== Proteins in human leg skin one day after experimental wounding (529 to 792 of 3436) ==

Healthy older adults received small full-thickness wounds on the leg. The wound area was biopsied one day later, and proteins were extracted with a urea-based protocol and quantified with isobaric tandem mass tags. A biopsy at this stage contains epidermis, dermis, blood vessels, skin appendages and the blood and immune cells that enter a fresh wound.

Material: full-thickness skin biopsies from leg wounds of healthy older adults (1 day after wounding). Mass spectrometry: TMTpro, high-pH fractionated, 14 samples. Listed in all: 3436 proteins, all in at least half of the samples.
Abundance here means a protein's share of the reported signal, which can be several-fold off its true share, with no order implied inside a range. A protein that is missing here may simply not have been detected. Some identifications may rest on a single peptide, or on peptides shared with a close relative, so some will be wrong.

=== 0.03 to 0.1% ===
Gene name,Accession,Description
AARS1,P49588,"Alanine--tRNA ligase, cytoplasmic"
ACSL1,P33121,Long-chain-fatty-acid--CoA ligase 1
ACTC1,P68032,"Actin, alpha cardiac muscle 1"
ACTR1A,P61163,Alpha-centractin
ACTR2,P61160,Actin-related protein 2
ADD1,P35611,Alpha-adducin
ADD3,Q9UEY8,Gamma-adducin
AHCY,P23526,Adenosylhomocysteinase
AK3,Q9UIJ7,"GTP:AMP phosphotransferase AK3, mitochondrial"
AKR1C1,Q04828,Aldo-keto reductase family 1 member C1
AKR1C3,P42330,Aldo-keto reductase family 1 member C3
AKR7A2,O43488,Aflatoxin B1 aldehyde reductase member 2
ALAD,P13716,Delta-aminolevulinic acid dehydratase
ALDH7A1,P49419,Alpha-aminoadipic semialdehyde dehydrogenase
ANP32A,P39687,Acidic leucine-rich nuclear phosphoprotein 32 family member A
ANXA11,P50995,Annexin A11
ANXA3,P12429,Annexin A3
ANXA8L1,Q5VT79,Annexin A8-like protein 1
APRT,P07741,Adenine phosphoribosyltransferase
ARHGAP1,Q07960,Rho GTPase-activating protein 1
ARPC1B,O15143,Actin-related protein 2/3 complex subunit 1B
ASPH,Q12797,Aspartyl/asparaginyl beta-hydroxylase
ATP6V1G1,O75348,V-type proton ATPase subunit G 1
B2M,P61769,Beta-2-microglobulin
BAG3,O95817,BAG family molecular chaperone regulator 3
BCAP31,P51572,B-cell receptor-associated protein 31
BLVRB,P30043,Flavin reductase (NADPH)
C1S,P09871,Complement C1s subcomponent
C8A,P07357,Complement component C8 alpha chain
C8B,P07358,Complement component C8 beta chain
CA2,P00918,Carbonic anhydrase 2
CAPNS1,P04632,Calpain small subunit 1
CAPZA1,P52907,F-actin-capping protein subunit alpha-1
CAVIN2,O95810,Caveolae-associated protein 2
CBX3,Q13185,Chromobox protein homolog 3
CCT6A,P40227,T-complex protein 1 subunit zeta
CDC42,P60953,Cell division control protein 42 homolog
CDSN,Q15517,Corneodesmosin
CHCHD3,Q9NX63,MICOS complex subunit MIC19
CLEC3B,P05452,Tetranectin
CNBP,P62633,CCHC-type zinc finger nucleic acid binding protein
CNDP2,Q96KP4,Cytosolic non-specific dipeptidase
COL18A1,P39060,Collagen alpha-1(XVIII) chain
COL23A1,Q86Y22,Collagen alpha-1(XXIII) chain
COMP,P49747,Cartilage oligomeric matrix protein
COX5A,P20674,"Cytochrome c oxidase subunit 5A, mitochondrial"
CS,O75390,"Citrate synthase, mitochondrial"
CTNNB1,P35222,Catenin beta-1
CYCS,P99999,Cytochrome c
DARS1,P14868,"Aspartate--tRNA ligase, cytoplasmic"
DCTN1,Q14203,Dynactin subunit 1
DDAH2,O95865,Putative hydrolase DDAH2
DDX39B,Q13838,Spliceosome RNA helicase DDX39B
DDX5,P17844,Probable ATP-dependent RNA helicase DDX5
DLST,P36957,"Dihydrolipoyllysine-residue succinyltransferase component of 2-oxoglutarate dehydrogenase complex, mitochondrial"
DNM2,P50570,Dynamin-2
DYNLL1,P63167,"Dynein light chain 1, cytoplasmic"
ECHS1,P30084,"Enoyl-CoA hydratase, mitochondrial"
EHD1,Q9H4M9,EH domain-containing protein 1
FERMT2,Q96AC1,Fermitin family homolog 2
FH,P07954,"Fumarate hydratase, mitochondrial"
G6PD,P11413,Glucose-6-phosphate 1-dehydrogenase
GARS1,P41250,Glycine--tRNA ligase
GNB2,P62879,Guanine nucleotide-binding protein G(I)/G(S)/G(T) subunit beta-2
GOT1,P17174,"Aspartate aminotransferase, cytoplasmic"
GRN,P28799,Progranulin
GSTO1,P78417,Glutathione S-transferase omega-1
GUSB,P08236,Beta-glucuronidase
HADH,Q16836,"Hydroxyacyl-coenzyme A dehydrogenase, mitochondrial"
HINT1,P49773,Adenosine 5'-monophosphoramidase HINT1
HK1,P19367,Hexokinase-1
HNRNPAB,Q99729,Heterogeneous nuclear ribonucleoprotein A/B
HNRNPF,P52597,Heterogeneous nuclear ribonucleoprotein F
HNRNPUL1,Q9BUJ2,Heterogeneous nuclear ribonucleoprotein U-like protein 1
HTRA1,Q92743,Serine protease HTRA1
IDH2,P48735,"Isocitrate dehydrogenase [NADP], mitochondrial"
IGKV4-1,P06312,Immunoglobulin kappa variable 4-1
IL18,Q14116,Interleukin-18
IMMT,Q16891,MICOS complex subunit MIC60
ITGB1,P05556,Integrin beta-1
KCTD12,Q96CX2,BTB/POZ domain-containing protein KCTD12
KHDRBS1,Q07666,"KH domain-containing, RNA-binding, signal transduction-associated protein 1"
KIF5B,P33176,Kinesin-1 heavy chain
KPNB1,Q14974,Importin subunit beta-1
KRT18,P05783,"Keratin, type I cytoskeletal 18"
MAPRE1,Q15691,Microtubule-associated protein RP/EB family member 1
MATR3,P43243,Matrin-3
MIF,P14174,Macrophage migration inhibitory factor
MMP9,P14780,Matrix metalloproteinase-9
MTHFD1,P11586,"C-1-tetrahydrofolate synthase, cytoplasmic"
MYDGF,Q969H8,Myeloid-derived growth factor
MYH14,Q7Z406,Myosin-14
MYOF,Q9NZM1,Myoferlin
NAGK,Q9UJ70,N-acetyl-D-glucosamine kinase
NARS1,O43776,"Asparagine--tRNA ligase, cytoplasmic"
NEDD8,Q15843,Ubiquitin-like protein NEDD8
NIBAN2,Q96TA1,Protein Niban 2
NQO2,P16083,Ribosyldihydronicotinamide dehydrogenase [quinone]
OPTN,Q96CV9,Optineurin
PACSIN2,Q9UNF0,Protein kinase C and casein kinase substrate in neurons protein 2
PAFAH1B1,P43034,Platelet-activating factor acetylhydrolase IB subunit beta
PCMT1,P22061,Protein-L-isoaspartate(D-aspartate) O-methyltransferase
PCNP,Q8WW12,PEST proteolytic signal-containing nuclear protein
PCOLCE,Q15113,Procollagen C-endopeptidase enhancer 1
PCYOX1,Q9UHG3,Prenylcysteine oxidase 1
PDCD4,Q53EL6,Programmed cell death protein 4
PDXK,O00764,Pyridoxal kinase
PGD,P52209,"6-phosphogluconate dehydrogenase, decarboxylating"
PGLS,O95336,6-phosphogluconolactonase
PGM5,Q15124,Phosphoglucomutase-like protein 5
PITHD1,Q9GZP4,PITH domain-containing protein 1
PNP,P00491,Purine nucleoside phosphorylase
PON1,P27169,Serum paraoxonase/arylesterase 1
PPP2R1A,P30153,Serine/threonine-protein phosphatase 2A 65 kDa regulatory subunit A alpha isoform
PRKAR1A,P10644,cAMP-dependent protein kinase type I-alpha regulatory subunit
PRKAR2A,P13861,cAMP-dependent protein kinase type II-alpha regulatory subunit
PRKDC,P78527,DNA-dependent protein kinase catalytic subunit
PRXL2A,Q9BRX8,Peroxiredoxin-like 2A
PSAT1,Q9Y617,Phosphoserine aminotransferase
PSMA2,P25787,Proteasome subunit alpha type-2
PSMA4,P25789,Proteasome subunit alpha type-4
PSMB4,P28070,Proteasome subunit beta type-4
PSMC3,P17980,26S proteasome regulatory subunit 6A
PSMC4,P43686,26S proteasome regulatory subunit 6B
PSMD1,Q99460,26S proteasome non-ATPase regulatory subunit 1
PSMD2,Q13200,26S proteasome non-ATPase regulatory subunit 2
PSMD3,O43242,26S proteasome non-ATPase regulatory subunit 3
PSME1,Q06323,Proteasome activator complex subunit 1
PTBP1,P26599,Polypyrimidine tract-binding protein 1
RAB14,P61106,Ras-related protein Rab-14
RAB1A,P62820,Ras-related protein Rab-1A
RAC1,P63000,Ras-related C3 botulinum toxin substrate 1
RALY,Q9UKM9,RNA-binding protein Raly
RAN,P62826,GTP-binding nuclear protein Ran
RBM3,P98179,RNA-binding protein 3
RCN3,Q96D15,Reticulocalbin-3
RDX,P35241,Radixin
RNPEP,Q9H4A4,Aminopeptidase B
RO60,P10155,RNA-binding protein RO60
RPL23A,P62750,Large ribosomal subunit protein uL23
RPL31,P62899,Large ribosomal subunit protein eL31
RPL5,P46777,Large ribosomal subunit protein uL18
RPL6,Q02878,Large ribosomal subunit protein eL6
RPL7,P18124,Large ribosomal subunit protein uL30
RPLP0,P05388,Large ribosomal subunit protein uL10
RPLP2,P05387,Large ribosomal subunit protein P2
RPS10,P46783,Small ribosomal subunit protein eS10
RPS12,P25398,Small ribosomal subunit protein eS12
RPS15A,P62244,Small ribosomal subunit protein uS8
RPS19,P39019,Small ribosomal subunit protein eS19
RPS21,P63220,Small ribosomal subunit protein eS21
RPS6,P62753,Small ribosomal subunit protein eS6
RPS7,P62081,Small ribosomal subunit protein eS7
SDHA,P31040,"Succinate dehydrogenase [ubiquinone] flavoprotein subunit, mitochondrial"
SERPINA7,P05543,Thyroxine-binding globulin
SERPINF2,P08697,Alpha-2-antiplasmin
SET,Q01105,Protein SET
SF3B2,Q13435,Splicing factor 3B subunit 2
SF3B3,Q15393,Splicing factor 3B subunit 3
SKP1,P63208,S-phase kinase-associated protein 1
SLC25A3,Q00325,Solute carrier family 25 member 3
SLC25A5,P05141,ADP/ATP translocase 2
SLC4A1,P02730,Band 3 anion transport protein
SNCG,O76070,Gamma-synuclein
SND1,Q7KZF4,Staphylococcal nuclease domain-containing protein 1
SORBS2,O94875,Sorbin and SH3 domain-containing protein 2
SPTBN2,O15020,"Spectrin beta chain, non-erythrocytic 2"
SRI,P30626,Sorcin
SRSF6,Q13247,Serine/arginine-rich splicing factor 6
STOM,P27105,Stomatin
SYNCRIP,O60506,Heterogeneous nuclear ribonucleoprotein Q
TAF15,Q92804,TATA-binding protein-associated factor 2N
TBCA,O75347,Tubulin-specific chaperone A
TCEAL3,Q969E4,Transcription elongation factor A protein-like 3
TES,Q9UGI8,Testin
THRAP3,Q9Y2W1,Thyroid hormone receptor-associated protein 3
TMOD3,Q9NYL9,Tropomodulin-3
TRIM28,Q13263,Transcription intermediary factor 1-beta
UQCRC1,P31930,"Cytochrome b-c1 complex subunit 1, mitochondrial"
UQCRH,P07919,"Cytochrome b-c1 complex subunit 6, mitochondrial"
USO1,O60763,General vesicular transport factor p115
UTRN,P46939,Utrophin
VASP,P50552,Vasodilator-stimulated phosphoprotein
VDAC1,P21796,Non-selective voltage-gated ion channel VDAC1
YWHAH,Q04917,14-3-3 protein eta
YWHAQ,P27348,14-3-3 protein theta

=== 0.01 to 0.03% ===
Gene,Accession,Protein
ABI3BP,Q7Z7G0,Target of Nesh-SH3
ACO2,Q99798,"Aconitate hydratase, mitochondrial"
AGT,P01019,Angiotensinogen
AK2,P54819,"Adenylate kinase 2, mitochondrial"
ALDOC,P09972,Fructose-bisphosphate aldolase C
APOC1,P02654,Apolipoprotein C-I
ARPC4,P59998,Actin-related protein 2/3 complex subunit 4
ASAH1,Q13510,Acid ceramidase
ASS1,P00966,Argininosuccinate synthase
ATP5F1C,P36542,"ATP synthase F(1) complex subunit gamma, mitochondrial"
ATP6V1A,P38606,V-type proton ATPase catalytic subunit A
CAND1,Q86VP6,Cullin-associated NEDD8-dissociated protein 1
CD34,P28906,Hematopoietic progenitor cell antigen CD34
CNN2,Q99439,Calponin-2
COL15A1,P39059,Collagen alpha-1(XV) chain
COL5A1,P20908,Collagen alpha-1(V) chain
CORO1A,P31146,Coronin-1A
COTL1,Q14019,Coactosin-like protein
COX5B,P10606,"Cytochrome c oxidase subunit 5B, mitochondrial"
COX6B1,P14854,Cytochrome c oxidase subunit 6B1
CPQ,Q9Y646,Carboxypeptidase Q
CRK,P46108,Adapter molecule crk
CSTA,P01040,Cystatin-A
CSTB,P04080,Cystatin-B
CTNND1,O60716,Catenin delta-1
DDX1,Q92499,ATP-dependent RNA helicase DDX1
DDX3X,O00571,ATP-dependent RNA helicase DDX3X
DHX9,Q08211,ATP-dependent RNA helicase A
ECM1,Q16610,Extracellular matrix protein 1
EHD4,Q9H223,EH domain-containing protein 4
EIF3B,P55884,Eukaryotic translation initiation factor 3 subunit B
EIF3C,Q99613,Eukaryotic translation initiation factor 3 subunit C
EPRS1,P07814,Bifunctional glutamate/proline--tRNA ligase
F12,P00748,Coagulation factor XII
FBLN5,Q9UBX5,Fibulin-5
GGCT,O75223,Gamma-glutamylcyclotransferase
GLG1,Q92896,Golgi apparatus protein 1
HSD17B4,P51659,Peroxisomal multifunctional enzyme type 2
IGHV3-7,P01780,Immunoglobulin heavy variable 3-7
IMPDH2,P12268,Inosine-5'-monophosphate dehydrogenase 2
ITGA6,P23229,Integrin alpha-6
LANCL1,O43813,Glutathione S-transferase LANCL1
LMOD1,P29536,Leiomodin-1
MFAP5,Q13361,Microfibrillar-associated protein 5
NASP,P49321,Nuclear autoantigenic sperm protein
PAICS,P22234,Bifunctional phosphoribosylaminoimidazole carboxylase/phosphoribosylaminoimidazole succinocarboxamide synthetase
PDAP1,Q13442,28 kDa heat- and acid-stable phosphoprotein
PFKL,P17858,"ATP-dependent 6-phosphofructokinase, liver type"
PPP1CA,P62136,Serine/threonine-protein phosphatase PP1-alpha catalytic subunit
PRDX5,P30044,"Peroxiredoxin-5, mitochondrial"
PSMB6,P28072,Proteasome subunit beta type-6
RBBP4,Q09028,Histone-binding protein RBBP4
REEP5,Q00765,Receptor expression-enhancing protein 5
RHOA,P61586,Transforming protein RhoA
RPL10A,P62906,Large ribosomal subunit protein uL1
RPL12,P30050,Large ribosomal subunit protein uL11
RPL17,P18621,Large ribosomal subunit protein uL22
RPL8,P62917,Large ribosomal subunit protein uL2
RPS17,P08708,Small ribosomal subunit protein eS17
RPS9,P46781,Small ribosomal subunit protein uS4
RSU1,Q15404,Ras suppressor protein 1
RTN4,Q9NQC3,Reticulon-4
SAA4,P35542,Serum amyloid A-4 protein
SARS1,P49591,"Serine--tRNA ligase, cytoplasmic"
SCP2,P22307,Sterol carrier protein 2
SF3A1,Q15459,Splicing factor 3A subunit 1
SMTN,P53814,Smoothelin
SNX6,Q9UNH7,Sorting nexin-6
SSC5D,A1L4H1,Soluble scavenger receptor cysteine-rich domain-containing protein SSC5D
TACC2,O95359,Transforming acidic coiled-coil-containing protein 2
TARS1,P26639,"Threonine--tRNA ligase 1, cytoplasmic"
TMPO,P42167,"Lamina-associated polypeptide 2, isoforms beta/gamma"
TPD52L2,O43399,Tumor protein D54
TXNL1,O43396,Thioredoxin-like protein 1
TXNRD1,Q16881,"Thioredoxin reductase 1, cytoplasmic"
TYMP,P19971,Thymidine phosphorylase
WARS1,P23381,"Tryptophan--tRNA ligase, cytoplasmic"
YWHAB,P31946,14-3-3 protein beta/alpha